## Diphthine--ammonia ligase (Dph6), Mus musculus

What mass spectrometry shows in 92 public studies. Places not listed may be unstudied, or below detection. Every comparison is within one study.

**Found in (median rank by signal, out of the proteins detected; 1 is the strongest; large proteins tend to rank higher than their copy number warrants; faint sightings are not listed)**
* Hoxb8 progenitor cells  no. 1200 of 4800 (1 study)
* lens fiber cells  no. 1500 of 2400 (1 study)
* C2C12 myotubes  no. 1900 of 3600 (1 study)
* NIH-3T3 cells  no. 2700 of 6800 (1 study)
* Hepa 1-6 cells  no. 2700 of 6100 (2 studies, 2600 to 2700)
* embryonic cerebral cortex  no. 2900 of 6200 (2 studies, 2000 to 3900)
* neocortex  no. 2700 of 5100 (1 study)
* C2C12 cells  no. 3300 of 7200 (1 study)
* small cell lung cancer cells  no. 3000 of 5700 (1 study)
* IMG microglial cells  no. 3700 of 7700 (2 studies, 2500 to 4800)
* ML-1 cells  no. 3500 of 7000 (1 study)
* retinal progenitor cells  no. 2900 of 4700 (1 study)
* B16-F10 cells  no. 3700 of 7400 (1 study)
* spermatogonia  no. 3700 of 7300 (1 study)
* bEnd.3 cells  no. 3200 of 5300 (2 studies, 3100 to 3200)
* BV-2 cells  no. 3700 of 7100 (2 studies, 3500 to 3900)
* kidney  no. 3800 of 7400 (2 studies, 2900 to 4600)
* ovary  no. 3900 of 7900 (1 study)
* iKras PDAC cells  no. 3100 of 5100 (1 study)
* embryonic stem cells  no. 3300 of 5600 (13 studies, middle half 3000 to 3600)
* blood progenitor cells  no. 4100 of 8300 (1 study)
* LLC cells  no. 3400 of 5500 (1 study)
* colon epithelial cells  no. 3100 of 4700 (1 study)
* lung  no. 4400 of 9100 (3 studies, 3700 to 6800)
* RAW264.7 cells  no. 3400 of 5100 (2 studies)
* immortalized macrophages  no. 3300 of 4900 (1 study)
* bone marrow-derived macrophages  no. 4300 of 7800 (1 study)
* activated B cells  no. 4300 of 7800 (2 studies, 4100 to 4600)
* testis  no. 4800 of 9500 (2 studies, 3900 to 5700)
* CD4+ T cells  no. 4000 of 6700 (2 studies, 3300 to 4800)
* pancreatic islets  no. 4600 of 8500 (2 studies, 4200 to 4900)
* CD8+ T cells  no. 4200 of 7100 (6 studies, 2900 to 4600)
* AML cells  no. 3800 of 5600 (1 study)
* pancreas  no. 4700 of 7900 (1 study)
* embryonic fibroblasts  no. 4500 of 6900 (9 studies, middle half 4000 to 4700)
* spermatocytes  no. 4500 of 7000 (1 study)
* B cells  no. 4700 of 7500 (1 study)
* glomerulus  no. 4400 of 6300 (1 study)
* hippocampus  no. 4600 of 6800 (1 study)
* cortex  no. 4600 of 6700 (1 study)
* lymph node T cells  no. 4800 of 7000 (1 study)
* muscle stem cells  no. 4700 of 6900 (1 study)
* somites  no. 5000 of 7500 (1 study)
* round spermatids  no. 4900 of 7000 (1 study)
* T cells  no. 5000 of 7400 (1 study)
* anterior presomitic mesoderm  no. 5100 of 7500 (1 study)
* posterior presomitic mesoderm  no. 5100 of 7400 (1 study)
* glomeruli  no. 5900 of 9700 (1 study)
* embryo head  no. 5100 of 7400 (1 study)
* subcutaneous adipose tissue  no. 6000 of 8700 (1 study)
* visceral adipose tissue  no. 6100 of 8700 (1 study)

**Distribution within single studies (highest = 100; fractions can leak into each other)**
* BV-2 cells 100, microglia 8, cultured microglia 4
* fractions of neural stem cells: cytosol 100, whole 58, nucleus 26

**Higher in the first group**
* LPS + IL-4 stimulation vs naive — primary B cells from mouse lymph nodes, activated in culture — 2.6-fold (n=3)
* activated vs naive — primary B cells from mouse lymph nodes — 2.5-fold (n=3)
* LPS and IL-4 (24 h) vs naive — CD19+ B cells sorted from lymph nodes of adult C57BL/6 mice — 2.7-fold (n=3)
* TLR9 ligand added vs none, in wild-type B cells stimulated with anti-IgM and anti-CD40 — splenic CD23+ B cells from mice, purified and stimulated in vitro — 1.3-fold (n=4)
* TLR9 ligand added vs none, in Rock1 knockout B cells stimulated with anti-IgM and anti-CD40 — splenic CD23+ B cells from mice, purified and stimulated in vitro — 1.4-fold (n=4)
* anti-CD40 (40 h) vs naive — B cells purified from lymph nodes of adult C57BL/6 mice — 1.8-fold (n=3)
* anti-CD40 + IL-4 (40 h) vs naive — B cells purified from lymph nodes of adult C57BL/6 mice — 1.7-fold (n=3)
* anti-IgM (40 h) vs naive — B cells purified from lymph nodes of adult C57BL/6 mice — 2.3-fold (n=3)
* anti-IgM + anti-CD40 (40 h) vs naive — B cells purified from lymph nodes of adult C57BL/6 mice — 2.7-fold (n=3); this study has 2 more such comparisons
* CD3/CD28 activation for 24 h vs non-stimulated, empty vector — primary CD4+ T cells from mice transduced with an empty vector — 1.9-fold (n=4)
* CD3/CD28 activation for 48 h vs non-stimulated, empty vector — primary CD4+ T cells from mice transduced with an empty vector — 2.2-fold (n=4)
* CD3/CD28 stimulation for 48 h vs not stimulated, Foxk1 knockout — CD8+ T cells from wild-type mice — 1.5-fold (n=4)
* Lrrc58 siRNA A vs scramble siRNA — primary hepatocytes isolated from mouse liver, cultured — 1.5-fold (n=5)
* valinomycin vs vehicle — mouse NIH-3T3 fibroblasts — quantified only in Valinomycin (n=3)
* Erk1 R84H vs wild-type Erk1, day 3 — NIH3T3 mouse fibroblast stable clones expressing human Erk1 — 1.6-fold (n=3)

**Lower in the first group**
* oxaliplatin (50 uM, 48 h) vs vehicle — cultured dorsal root ganglion explants of adult wild-type mice — 1.5-fold (n=4)
* Clpp knockout plus Lonp1 knockdown vs control — immortalized mouse embryonic fibroblasts — quantified only in control (n=3)
* 6-AN/Cys@ZIF-8 (24 h) vs untreated — mouse Hepa1-6 hepatoma cells — 2-fold (n=4)
* postnatal day 5 vs day 2 — oocytes isolated from mouse ovaries — 2.3-fold (n=6)
* IFN-γ and LPS (24 h) vs untreated — mouse RAW264.7 macrophage cell line — 2.4-fold (n=3, technical repeats)
* hypoxia vs normoxia, wild type — murine T cells — 1.6-fold (n=4)

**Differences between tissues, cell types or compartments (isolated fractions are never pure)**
* nucleus vs cytosol — mouse neural stem cells — 3.9-fold lower (n=4)

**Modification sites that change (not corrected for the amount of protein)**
* S263 phosphorylation (Q9CQ28): JAK2 V617F vs wild-type JAK2, both untreated — mouse Ba/F3 pro-B cells expressing JAK2 — 3.1-fold higher (n=4)